Title: Flavobacterium johnsoniae Fjoh_0455 (Cyclohex-1-ene-1-carbonyl-CoA dehydrogenase) [A5FMS2]

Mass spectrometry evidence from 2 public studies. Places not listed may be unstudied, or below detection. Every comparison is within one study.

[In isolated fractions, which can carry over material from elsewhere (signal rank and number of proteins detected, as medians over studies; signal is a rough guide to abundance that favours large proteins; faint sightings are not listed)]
  cultured cells, outer membrane	#140 of 1800 (1 study)
  cultured cells, culture medium	#160 of 1200 (1 study)
  cultured cells, soluble fraction	#290 of 2400 (1 study)
  cultured cells, membranes	#360 of 1800 (1 study)